== Homo sapiens Protein mono-ADP-ribosyltransferase PARP4 (PARP4) (entries 1 to 254 of 763) ==

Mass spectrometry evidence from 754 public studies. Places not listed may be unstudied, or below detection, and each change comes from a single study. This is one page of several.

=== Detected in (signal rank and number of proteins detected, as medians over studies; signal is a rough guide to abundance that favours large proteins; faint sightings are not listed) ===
- renal proximal tubular epithelial cells (Homo sapiens with BK polyomavirus)	no. 200 of 7500 (1 study)
- renal proximal tubular epithelial cells	no. 200 of 7500 (1 study)
- pleura	no. 290 of 5500 (1 study)
- osteoblasts	no. 340 of 7100 (1 study)
- ABC-1 cells	no. 240 of 3300 (1 study)
- MRC-5 cells (Homo sapiens with Simian adenovirus Y25 with Severe acute respiratory syndrome coronavirus 2)	no. 360 of 5900 (1 study)
- endothelial cells	no. 320 of 4300 (1 study)
- pericytes	no. 390 of 6500 (1 study)
- kidney tubular epithelial cells	no. 510 of 9200 (1 study)
- mesangial cells	no. 450 of 6800 (1 study)
- intestinal epithelial cell monolayers	no. 410 of 5500 (1 study)
- pericytes (Homo sapiens with Human immunodeficiency virus 1 with Severe acute respiratory syndrome coronavirus 2)	no. 480 of 6500 (1 study)
- pericytes (Homo sapiens with Severe acute respiratory syndrome coronavirus 2)	no. 480 of 6500 (1 study)
- lung microvascular endothelial cells	no. 410 of 4600 (1 study)
- low-grade serous ovarian cancer cells	no. 370 of 3400 (1 study)
- HFFF2 cells	no. 530 of 6700 (1 study)
- A549-hACE2 cells	no. 540 of 6700 (1 study)
- fibroblasts (Homo sapiens with Murine respirovirus)	no. 570 of 7300 (1 study)
- bone marrow-derived mesenchymal stromal cells	no. 170 of 650 (1 study)
- RC-K8 cells	no. 600 of 7800 (1 study)
- cancer-associated fibroblasts	no. 580 of 6700 (2 studies, 360 to 800)
- A549 cells (Homo sapiens with Simian adenovirus Y25 with Severe acute respiratory syndrome coronavirus 2)	no. 570 of 6400 (1 study)
- A549-hACE2 cells (Homo sapiens with Severe acute respiratory syndrome coronavirus 2)	no. 590 of 6700 (1 study)
- 3D bone model	no. 420 of 3300 (1 study)
- LM2 cells	no. 620 of 7400 (1 study)
- 1BR3-hTERT cells	no. 620 of 7400 (1 study)
- urothelial cells (Homo sapiens with BK polyomavirus)	no. 630 of 7500 (1 study)
- placenta barrier model	no. 620 of 7000 (1 study)
- urothelial cells	no. 660 of 7500 (1 study)
- LS1034 cells	no. 680 of 7900 (1 study)
- cultured breast cell line	no. 670 of 6900 (1 study)
- HFFF-TERT fibroblasts	no. 720 of 6900 (2 studies, 660 to 770)
- EGI-1 cells	no. 670 of 5800 (1 study)
- AsPC-1 cells	no. 560 of 4000 (3 studies, 500 to 700)
- internal thoracic artery endothelial cells	no. 490 of 3000 (1 study)
- fibroblasts (Homo sapiens with Human betaherpesvirus 5)	no. 740 of 6900 (1 study)
- HCCLM3 cells	no. 690 of 5800 (1 study)
- intestinal organoid monolayers (Homo sapiens with microbial community)	no. 730 of 6300 (1 study)
- HFFF-TERT fibroblasts (Homo sapiens with Vaccinia virus)	no. 770 of 6900 (2 studies, 710 to 830)
- synovial membrane	no. 780 of 7000 (1 study)
- GP2d cells	no. 740 of 6200 (1 study)
- THP-1 macrophages (Homo sapiens with Vaccinia virus)	no. 800 of 7200 (1 study)
- NCI-H1568 cells	no. 800 of 7200 (1 study)
- Tig120 fibroblasts	no. 560 of 3500 (1 study)
- bone marrow mesenchymal stem cells	no. 730 of 5500 (2 studies, 300 to 1200)
- HFFF-TERT fibroblasts (Homo sapiens with human cytomegalovirus)	no. 760 of 5800 (1 study)
- giant cell tumor of bone cells	no. 840 of 7000 (1 study)
- hTERT RPE-1 cells	no. 860 of 7100 (3 studies, 260 to 1700)
- enteroids	no. 830 of 6300 (1 study)
- A-498 cells	no. 780 of 5300 (2 studies, 400 to 1200)
- tumor pericytes	no. 800 of 5600 (1 study)
- HFFF-TERT fibroblasts (Homo sapiens with Human betaherpesvirus 5)	no. 960 of 7000 (2 studies, 640 to 1300)
- BJ-5ta cells	no. 940 of 6400 (1 study)
- valve interstitial cells	no. 1000 of 7600 (1 study)
- metastatic pancreatic ductal adenocarcinoma tumor	no. 1000 of 7000 (1 study)
- MDA-MB-231-LM2 cells	no. 920 of 5600 (1 study)
- dermal microvascular endothelial cells	no. 1000 of 6700 (2 studies, 520 to 1500)
- 143B cells	no. 830 of 4500 (1 study)
- NCM460 cells	no. 450 of 1300 (1 study)
- low-grade serous ovarian carcinoma cell lines	no. 920 of 5500 (1 study)
- trophectoderm stem cells	no. 690 of 3000 (1 study)
- ovarian clear cell carcinoma cells	no. 990 of 6100 (1 study)
- SUM159PT cells	no. 990 of 6000 (4 studies, 860 to 3000)
- fibroblasts (Homo sapiens with human cytomegalovirus)	no. 1100 of 6600 (1 study)
- WI-38 cells	no. 670 of 2500 (1 study)
- MRC-5 cells	no. 920 of 4700 (2 studies, 340 to 1500)
- OCI-Ly1 cells	no. 1200 of 7900 (1 study)
- pancreatic tumor epithelium	no. 760 of 3200 (1 study)
- dental pulp stem cells	no. 900 of 4400 (1 study)
- bone marrow stromal stem cells	no. 830 of 3700 (1 study)
- cholangiocytes	no. 1300 of 7500 (1 study)
- synovial fibroblasts	no. 1100 of 6000 (1 study)
- LS180 cells	no. 1500 of 11000 (1 study)
- Panc 10.05 cells	no. 1100 of 5500 (1 study)
- SNU-423 cells	no. 1200 of 6600 (1 study)
- HUVEC	no. 1200 of 6300 (6 studies, 620 to 2800)
- colon goblet cells	no. 1200 of 6800 (1 study)
- SNU-C5 cells (Homo sapiens with Escherichia coli)	no. 1500 of 9100 (1 study)
- A549 cells (Homo sapiens with Influenza A virus)	no. 1300 of 7100 (4 studies, 1100 to 2300)
- T24 cells	no. 1300 of 7700 (2 studies, 550 to 2100)
- H441 cells	no. 1300 of 7600 (3 studies, 970 to 2000)
- colon mucosa	no. 950 of 3700 (4 studies, 900 to 1000)
- colon	no. 1000 of 4400 (6 studies, 340 to 2200)
- brain microvascular endothelial cells	no. 1100 of 4900 (5 studies, 950 to 3200)
- luminal progenitor cells	no. 1200 of 5800 (1 study)
- oral squamous cell carcinoma	no. 1100 of 4600 (1 study)
- honeycomb cyst airway	no. 930 of 3500 (1 study)
- liver spheroids	no. 1200 of 5900 (1 study)
- SKOV3-IP1 cells	no. 1200 of 6300 (1 study)
- 1321N1 cells	no. 1600 of 11000 (1 study)
- pancreatic stroma	no. 1200 of 5300 (1 study)
- HT-29 cells	no. 1400 of 8300 (4 studies, 640 to 3300)
- SNU-C5 cells	no. 1400 of 8000 (1 study)
- patient-derived tumoroids	no. 1300 of 6600 (1 study)
- foreskin fibroblasts	no. 1100 of 5100 (2 studies, 1000 to 1300)
- HFFF2 cells (Homo sapiens with Human betaherpesvirus 5)	no. 1300 of 6800 (1 study)
- RPTEC/TERT1 cells	no. 930 of 3300 (2 studies, 860 to 1000)
- osteosarcoma cells	no. 1400 of 7100 (1 study)
- meibomian gland carcinoma cells	no. 990 of 3800 (1 study)
- GAMG cells	no. 1400 of 7000 (2 studies, 900 to 1800)
- liver sinusoidal endothelial cells	no. 1400 of 6800 (1 study)
- HaCaT cells (Homo sapiens with Human alphaherpesvirus 1)	no. 1300 of 5800 (1 study)
- astrocytes	no. 1200 of 4800 (2 studies, 1100 to 1300)
- soleus muscle	no. 1300 of 5800 (1 study)
- gingival fibroblasts (Homo sapiens with Human alphaherpesvirus 1)	no. 1200 of 5200 (1 study)
- proximal tubular epithelial cells	no. 1300 of 6400 (1 study)
- olfactory neuroepithelial cells	no. 910 of 2900 (1 study)
- U-87 MG cells	no. 1200 of 5200 (4 studies, 1100 to 2300)
- ARPE-19 cells	no. 1400 of 6600 (2 studies, 540 to 2200)
- A549 cells (Homo sapiens with Severe acute respiratory syndrome coronavirus 2)	no. 1100 of 4100 (4 studies, 830 to 2300)
- bronchial epithelial cells (Homo sapiens with Severe acute respiratory syndrome coronavirus 2)	no. 1300 of 5400 (1 study)
- iPSC-derived astrocytes (Homo sapiens with JC polyomavirus)	no. 1500 of 7600 (1 study)
- colorectal cancer organoids	no. 1400 of 6200 (3 studies, 390 to 1500)
- ileum	no. 1000 of 3500 (1 study)
- astrocytes (Homo sapiens with Severe acute respiratory syndrome coronavirus 2)	no. 1300 of 5600 (1 study)
- SW1463 cells	no. 1600 of 8600 (1 study)
- NCI-H929 cells	no. 1600 of 8500 (1 study)
- KM12L4a cells	no. 1300 of 5600 (1 study)
- HPAF-II cells	no. 920 of 2700 (3 studies, 600 to 1200)
- colon organoids	no. 1000 of 3300 (3 studies, 340 to 2000)
- OKF6/TERT1 cells	no. 1100 of 4100 (1 study)
- bronchial epithelial cells (Homo sapiens with Severe acute respiratory syndrome-related coronavirus)	no. 1300 of 5400 (1 study)
- SK-MEL-147 cells	no. 1600 of 8000 (1 study)
- SW1710 cells	no. 910 of 2500 (1 study)
- BT-549 cells	no. 1400 of 5900 (4 studies, 840 to 2100)
- nasal epithelium ALI culture (Homo sapiens with Severe acute respiratory syndrome coronavirus 2)	no. 1200 of 4300 (1 study)
- SK-MEL-28 cells	no. 1900 of 11000 (1 study)
- skin fibroblasts	no. 1200 of 4100 (9 studies, middle half 1100 to 1600)
- BT-20 cells	no. 1700 of 8100 (1 study)
- pancreatic tumor	no. 1300 of 5100 (4 studies, 1100 to 1700)
- SW1990 cells	no. 1600 of 7000 (1 study)
- aortic endothelial cells	no. 1500 of 6100 (2 studies, 930 to 2000)
- JJN-3 cells	no. 1700 of 8400 (1 study)
- A549-ACE2 cells	no. 1500 of 6000 (2 studies, 610 to 2300)
- colorectal tumor	no. 1200 of 4000 (5 studies, 990 to 1700)
- pancreatic stellate cells	no. 1200 of 4200 (1 study)
- ovarian tumor	no. 1600 of 7300 (3 studies, 950 to 2300)
- CD4+CCR6+ T cells	no. 1300 of 5000 (1 study)
- lung endothelial cells	no. 1800 of 8500 (1 study)
- blood neutrophils	no. 1200 of 4000 (7 studies, 290 to 2400)
- mesenchymal stem cells	no. 1300 of 4800 (4 studies, 410 to 1900)
- A549-ACE2 cells (Homo sapiens with Severe acute respiratory syndrome coronavirus 2)	no. 1500 of 6000 (2 studies, 660 to 2300)
- aortic smooth muscle cells	no. 1400 of 5300 (1 study)
- UPMM2 cells	no. 1100 of 3000 (1 study)
- dermal lymphatic endothelial cells	no. 1300 of 4600 (1 study)
- HCA2 fibroblasts	no. 860 of 2000 (1 study)
- exocrine pancreas parenchyma	no. 1500 of 5900 (1 study)
- nasal epithelium ALI culture	no. 1300 of 4300 (1 study)
- A549 cells (Homo sapiens with Influenza B virus)	no. 1400 of 5300 (1 study)
- TIG-3 cells	no. 1600 of 6700 (1 study)
- Caki-2 cells	no. 1100 of 3300 (1 study)
- kidney tubulointerstitium	no. 1600 of 6800 (1 study)
- pancreatic ductal adenocarcinoma xenograft (Homo sapiens with Mus musculus)	no. 1100 of 2800 (1 study)
- Hs 766T cells	no. 980 of 2400 (2 studies, 940 to 1000)
- kidney cortex	no. 1400 of 4600 (2 studies, 1100 to 1700)
- SGBS preadipocytes	no. 1000 of 2600 (1 study)
- astrocytes (Homo sapiens with Human immunodeficiency virus 1 with Severe acute respiratory syndrome coronavirus 2)	no. 1500 of 5600 (1 study)
- ovarian carcinoma	no. 1400 of 4400 (1 study)
- A549 cells	no. 1600 of 6300 (26 studies, middle half 1100 to 2000)
- pancreatic duct-like organoids	no. 1300 of 3900 (1 study)
- OVCAR-8 cells	no. 1600 of 6000 (1 study)
- tear fluid	no. 1200 of 3200 (2 studies, 710 to 1600)
- kidney endothelial cells	no. 1900 of 8500 (1 study)
- WM239A cells	no. 1800 of 7200 (1 study)
- NCI-H1975 cells	no. 1500 of 5500 (2 studies, 1300 to 1700)
- HPAC cells	no. 1600 of 6100 (1 study)
- RPE1 cells	no. 1300 of 3800 (4 studies, 600 to 1600)
- bronchial epithelial cells	no. 1400 of 4600 (2 studies, 1300 to 1500)
- organotypic epidermis	no. 1700 of 6700 (1 study)
- brain endothelial cells	no. 1900 of 8500 (1 study)
- BLM cells	no. 1900 of 7700 (1 study)
- kidney tubules	no. 1500 of 5000 (1 study)
- mature monocyte-derived dendritic cells (Homo sapiens with human herpesvirus 2)	no. 1300 of 3800 (1 study)
- A549 cells (Homo sapiens with Human adenovirus C serotype 5)	no. 1600 of 5600 (1 study)
- skeletal muscle myotubes	no. 1200 of 3400 (2 studies, 1200 to 1300)
- ACHN cells	no. 1300 of 3400 (1 study)
- HFF-1 cells (Homo sapiens with Human betaherpesvirus 5)	no. 1500 of 5100 (1 study)
- SK-OV-3 cells	no. 1400 of 4400 (4 studies, 560 to 2200)
- cultured adipocytes	no. 1700 of 6000 (1 study)
- macrophages	no. 1300 of 3600 (2 studies)
- tumor-associated macrophages	no. 1500 of 4700 (2 studies, 610 to 2400)
- blood outgrowth endothelial cells	no. 2000 of 8300 (1 study)
- Capan-2 cells	no. 1100 of 2400 (3 studies, 980 to 1100)
- myospheres	no. 1100 of 2500 (1 study)
- mature monocyte-derived dendritic cells (Homo sapiens with human herpesvirus 1)	no. 1400 of 3800 (1 study)
- endothelial colony forming cells	no. 2000 of 8300 (1 study)
- HFF cells infected with parasites (Toxoplasma gondii with Homo sapiens)	no. 1400 of 4000 (1 study)
- retinal pigment epithelium	no. 1900 of 7100 (1 study)
- HaCaT cells	no. 1900 of 7100 (4 studies, 1200 to 2600)
- SCaBER cells	no. 1600 of 5400 (1 study)
- tumor	no. 1800 of 6200 (1 study)
- hepatic stellate cells	no. 1800 of 6400 (1 study)
- air-liquid interface bronchial epithelial cultures (Homo sapiens with Rhinovirus C)	no. 1000 of 1900 (1 study)
- iPSC-derived endothelial cells	no. 1900 of 6700 (1 study)
- podocytes	no. 1200 of 2700 (2 studies, 1000 to 1400)
- bone marrow mesenchymal stromal cells	no. 1600 of 4800 (2 studies, 1400 to 1800)
- liver endothelial cells	no. 2100 of 8400 (1 study)
- lung tumor	no. 1600 of 4700 (5 studies, 800 to 3400)
- esophagus	no. 1600 of 4600 (4 studies, 1200 to 1900)
- gastric cancer cell lines	no. 2000 of 7500 (1 study)
- bile duct	no. 1600 of 4600 (1 study)
- coronary artery endothelial cells	no. 1500 of 3900 (4 studies, 860 to 2100)
- transplanted colon organoids	no. 1600 of 4700 (1 study)
- cardiac endothelial cells	no. 2200 of 8400 (1 study)
- BJ fibroblasts	no. 1200 of 2500 (1 study)
- MCF10A cells	no. 2000 of 6800 (6 studies, 1100 to 3700)
- low-density neutrophils	no. 1400 of 3200 (1 study)
- NUGC cells	no. 1100 of 2200 (1 study)
- Hs 578T cells	no. 1800 of 5600 (2 studies, 1200 to 2400)
- DLD-1 cells	no. 2000 of 6600 (5 studies, 1500 to 3800)
- DKFZ-BT40 cells	no. 1800 of 5600 (1 study)
- HCT116 cells	no. 1800 of 5700 (28 studies, middle half 1400 to 2500)
- monocyte-derived macrophages	no. 1700 of 5000 (8 studies, middle half 1400 to 2300)
- coronary artery smooth muscle cells	no. 1500 of 3600 (2 studies, 1300 to 1600)
- SCC13 cells	no. 1600 of 4400 (1 study)
- HFF-1 cells	no. 1700 of 4700 (4 studies, 1600 to 2400)
- pancreas	no. 1900 of 6200 (3 studies, 1400 to 2900)
- cardiac fibroblasts	no. 1200 of 2400 (1 study)
- white matter	no. 2000 of 6900 (1 study)
- liver metastasis	no. 2100 of 7000 (1 study)
- alveolar type 2 epithelial cells	no. 1300 of 2600 (1 study)
- UPMM3 cells	no. 1400 of 3200 (1 study)
- Calu-3 cells (Homo sapiens with Severe acute respiratory syndrome coronavirus 2)	no. 2100 of 7400 (4 studies, 430 to 3600)
- mature monocyte-derived dendritic cells	no. 1500 of 3800 (1 study)
- kidney	no. 1600 of 4200 (4 studies, 950 to 1800)
- DKFZ-BT66 cells	no. 1900 of 5700 (1 study)
- cultured cancer cells	no. 2300 of 8300 (1 study)
- urothelial tumoroids	no. 1600 of 3800 (1 study)
- KGN cells	no. 1600 of 4100 (3 studies, 860 to 1700)
- iPSC-derived microglia	no. 2100 of 6700 (2 studies, 1300 to 2900)
- MDA-MB-468 cells	no. 2300 of 8200 (2 studies, 1600 to 3000)
- N/TERT keratinocytes	no. 1700 of 4700 (1 study)
- jejunal enteroids	no. 2100 of 6700 (1 study)
- LM3 cells	no. 1900 of 5300 (1 study)
- hCMEC/D3 cells	no. 1900 of 5500 (2 studies, 380 to 3400)
- lymphoma cell lines	no. 2500 of 9100 (1 study)
- brown adipocytes	no. 1400 of 3100 (1 study)
- HT-1080 cells	no. 1800 of 5000 (5 studies, 1700 to 2500)
- melanoma	no. 2200 of 7400 (2 studies, 1600 to 2800)
- dermal fibroblasts	no. 1900 of 5700 (9 studies, middle half 1300 to 2300)
- RCC4 cells	no. 2100 of 6300 (1 study)
- D283 Med cells	no. 2500 of 9600 (1 study)
- MDA-MB-231 cells	no. 1900 of 5600 (25 studies, middle half 1200 to 2300)
- glioma stem cells	no. 2400 of 8500 (2 studies, 1700 to 3100)
- H1299 cells	no. 2200 of 7300 (3 studies, 1900 to 2900)
- RKO cells	no. 2200 of 7000 (5 studies, 1300 to 3900)
- sputum	no. 1300 of 2600 (1 study)
- skin-derived mast cells	no. 1700 of 4100 (1 study)
- iPSC-derived astrocytes	no. 2200 of 6800 (4 studies, 1100 to 4300)
- monocyte-derived mature dendritic cells	no. 1700 of 3900 (1 study)
- PSN1 cells	no. 2500 of 8900 (1 study)
- monocyte-derived mature dendritic cells (Homo sapiens with Human alphaherpesvirus 2)	no. 1700 of 3900 (1 study)
- skeletal muscle fibers	no. 1400 of 2800 (2 studies, 910 to 1900)
- lung	no. 2000 of 5800 (5 studies, 1100 to 2700)